# CRP Pentraxin family member in Felis catus

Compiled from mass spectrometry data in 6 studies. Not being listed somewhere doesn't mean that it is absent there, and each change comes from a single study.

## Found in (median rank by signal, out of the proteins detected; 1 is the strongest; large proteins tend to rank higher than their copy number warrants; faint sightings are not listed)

• blood serum  no. 82 of 860 (2 studies, 68 to 95)
• urine  no. 75 of 200 (1 study)
• connective tissue  no. 390 of 1800 (1 study)
• adipose tissue  no. 250 of 350 (1 study)
• renal medulla  no. 940 of 2400 (1 study)
• renal cortex  no. 1400 of 2600 (1 study)
• oocytes  no. 1700 of 3200 (1 study)